== Serpina1c – Alpha-1-antitrypsin 1-3, Mus musculus [Q00896] ==

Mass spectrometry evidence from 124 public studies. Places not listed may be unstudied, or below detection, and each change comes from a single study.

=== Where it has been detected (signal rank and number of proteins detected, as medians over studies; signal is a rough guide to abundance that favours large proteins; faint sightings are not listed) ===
- bronchoalveolar lavage fluid | no. 4 of 1500 (2 studies, 3 to 4)
- ascites | no. 20 of 1500 (2 studies, 12 to 27)
- heart infarct border zone | no. 58 of 2900 (1 study)
- rectus femoris muscle | no. 62 of 2700 (1 study)
- sciatic nerve | no. 98 of 5800 (2 studies, 81 to 120)
- blood plasma | no. 40 of 630 (10 studies, middle half 28 to 110)
- left atrium | no. 120 of 5500 (1 study)
- right atrium | no. 130 of 5500 (1 study)
- blood plasma (Mus musculus with Candida albicans) | no. 42 of 450 (1 study)
- quadriceps muscle | no. 130 of 4000 (1 study)
- testis | no. 170 of 6200 (6 studies, 16 to 800)
- lung | no. 170 of 4000 (7 studies, 7 to 3100)
- brown adipose tissue | no. 170 of 3000 (8 studies, middle half 120 to 710)
- cerebrospinal fluid | no. 83 of 550 (3 studies, 6 to 110)
- soleus muscle | no. 230 of 2700 (3 studies, 72 to 290)
- skin | no. 330 of 5400 (2 studies, 120 to 540)
- left ventricle | no. 350 of 4900 (3 studies, 340 to 530)
- right ventricle | no. 310 of 3600 (2 studies, 280 to 340)
- heart | no. 370 of 4800 (12 studies, middle half 170 to 1100)
- skeletal muscle | no. 390 of 3800 (5 studies, 290 to 1400)
- blood serum | no. 120 of 310 (4 studies, 27 to 130)
- cochlea | no. 260 of 1300 (1 study)
- back skin | no. 470 of 3600 (1 study)
- forepaw | no. 540 of 3500 (1 study)
- afferent mesenteric lymph | no. 170 of 330 (1 study)
- colon (Mus musculus with Citrobacter rodentium) | no. 640 of 4700 (1 study)
- gastrocnemius muscle | no. 430 of 2000 (2 studies, 240 to 610)
- thoracic aorta | no. 1000 of 7900 (1 study)
- hypothalamus | no. 930 of 6300 (3 studies, 790 to 2300)
- liver | no. 780 of 4400 (28 studies, middle half 490 to 1800)
- amniotic fluid | no. 300 of 530 (1 study)
- glomerulus | no. 1100 of 6200 (2 studies)
- forebrain | no. 630 of 1800 (1 study)
- small intestine | no. 1300 of 6900 (1 study)
- stomach | no. 1700 of 8000 (2 studies, 1000 to 2300)
- pelvis | no. 1600 of 6100 (1 study)
- aorta | no. 1200 of 3600 (3 studies, 200 to 1600)
- ileum (Mus musculus with Schistosoma mansoni) | no. 700 of 1100 (1 study)
- diaphragm | no. 1800 of 6100 (1 study)
- femur | no. 1800 of 6200 (1 study)
- medial prefrontal cortex | no. 1100 of 2400 (1 study)
- frontal cortex | no. 1500 of 4200 (1 study)
- embryo head | no. 2100 of 7400 (1 study)
- dentate gyrus | no. 1700 of 4700 (1 study)
- forearm bone | no. 2000 of 6400 (1 study)
- synovial fluid | no. 1100 of 2000 (1 study)
- cortex | no. 1900 of 5400 (2 studies, 1400 to 2400)
- spinal cord | no. 2200 of 6900 (1 study)
- intestine | no. 2700 of 7800 (2 studies, 240 to 5100)
- calvaria | no. 2100 of 4600 (1 study)
- cerebellum | no. 2500 of 6000 (3 studies, 550 to 3500)
- nucleus accumbens | no. 2500 of 5400 (1 study)
- prefrontal cortex | no. 2500 of 5500 (2 studies, 900 to 4200)
- corpus callosum | no. 2400 of 4500 (1 study)
- thalamus | no. 3700 of 8800 (1 study)

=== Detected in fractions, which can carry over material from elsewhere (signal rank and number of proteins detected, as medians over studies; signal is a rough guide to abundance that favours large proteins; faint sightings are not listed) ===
- blood plasma, depleted of abundant proteins | no. 2 of 87 (1 study)
- blood serum, depleted of abundant proteins | no. 18 of 480 (2 studies, 5 to 31)
- blood serum, glycoprotein enrichment | no. 25 of 600 (1 study)
- feces, extracellular proteins (Mus musculus with microbial community) | no. 46 of 370 (1 study)
- lung, nuclear extract | no. 600 of 7400 (1 study)
- kidney, nuclear extract | no. 940 of 7200 (1 study)
- gastrocnemius muscle, soluble fraction | no. 790 of 4300 (1 study)

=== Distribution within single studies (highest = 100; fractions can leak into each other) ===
- left atrium 100, right atrium 94, right ventricle 58, left ventricle 42

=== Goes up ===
- amniotic fluid of mouse fetuses; day 17 vs day 15: 52x (n=3)
- amniotic fluid of mouse fetuses; day 17 vs day 11: 12x (n=3)
- corpus callosum of mice; lysolecithin lesion at 7 dpi vs no injection: 4.4x (n=4)
- corpus callosum of mice; lysolecithin lesion at 14 dpi vs no injection: 2x (n=5)
- back skin of adult mice; imiquimod with vehicle gel vs vehicle gel only: 1.6x (n=6)
- spleen of C57BL/6J mice; 4 weeks vs 1 week of age: 4.1x (n=10)
- spleen of C57BL/6J mice; 8 weeks vs 4 weeks of age: 1.7x (n=10)
- tears of adult female mice; corneal abrasion (18 h) vs basal, in Pax6+/+ mice: 54x (n=5)
- tears of adult female mice; corneal abrasion (18 h) vs basal, in Pax6+/- mutant mice: 38x (n=5)
- tears of adult male mice; corneal abrasion (18 h) vs basal, in Pax6+/+ mice: 12x (n=5)
- tears of adult male mice; corneal abrasion (18 h) vs basal, in Pax6+/- mutant mice: 45x (n=5)
- tears of adult female mice; Pax6+/- mutant vs Pax6+/+ control, basal tears: 4.3x (n=5)

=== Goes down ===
- serum of adult male DBA/2 mice; malaria-associated ARDS at 7 days post-infection vs uninfected control: 7x (n=4)
- serum of adult male DBA/2 mice; malaria-associated ARDS at 9 days post-infection vs uninfected control: 8.5x (n=4)
- DTT/ACN-treated serum of adult male DBA/2 mice; malaria-associated ARDS at 9 days post-infection vs uninfected control: 2x (n=4)
- tibial bone marrow of adult male C57BL/6JCrl mice; adenine-induced chronic kidney disease vs control diet, both vehicle-treated: 2.3x (n=5)
- brain of C57BL/6J mice; 4 weeks vs 1 week of age: 2.7x (n=9)
- cochleae of male BALB/c mice vs cochleae of adult male BALB/c mice; neonatal vs normal-hearing adult: 2.8x (n=3)
- kidney of C57BL/6J mice; 4 weeks vs 1 week of age: 1.7x (n=10)
- primary hepatocytes isolated from liver of adult male C57BL/6NTac mice and 2D-cultured vs liver of adult male C57BL/6NTac mice; 24 h 2D culture of primary hepatocytes vs whole liver: 1.6x (n=8)
- skeletal muscle of C57BL/6N mice; CAG-TFAM overexpression vs control: 2.8x (n=4)

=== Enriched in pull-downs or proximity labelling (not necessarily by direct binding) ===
- anti-p62/SQSTM1 immunoprecipitates from livers of male C57BL/6J mice; anti-p62/SQSTM1 immunoprecipitation in PiZ mice vs in PiZ mice lacking p62/SQSTM1: 39x (n=4)

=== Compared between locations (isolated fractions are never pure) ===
- Mus musculus nuclear extract; kidney vs liver, ZT4: 3.2x higher (n=3)
- heart tissue of mice; left atrium vs left ventricle: 2.4x higher (n=3)
- Mus musculus liver; pericentric heterochromatin vs whole nuclei, liver: quantified only in liver nuclei (n=3)
- Mus musculus nuclear extract; lung vs liver, ZT7: 5.4x higher (n=3)
- Mus musculus nuclear extract; lung vs liver, ZT10: 3.2x higher (n=3)
- heart tissue of mice; right atrium vs right ventricle: 1.6x higher (n=3)